Title: BT_1812 (Putative chaperone DnAJ) in Bacteroides thetaiotaomicron

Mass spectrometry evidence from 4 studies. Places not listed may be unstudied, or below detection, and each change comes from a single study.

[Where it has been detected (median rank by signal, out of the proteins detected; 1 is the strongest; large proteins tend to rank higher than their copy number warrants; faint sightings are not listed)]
* cultured cells (Bacteroides thetaiotaomicron with Agathobacter rectalis)	rank 180 of 2000 (1 study)
* cultured cells	rank 530 of 1900 (4 studies, 250 to 600)

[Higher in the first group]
* BT1221 (G6PDH) deletion vs wild type [whole cells of Bacteroides thetaiotaomicron VPI-5482]: 3.9x (n=6)
* rokA (glucokinase) deletion vs wild type [whole cells of Bacteroides thetaiotaomicron VPI-5482]: 2.5x (n=5)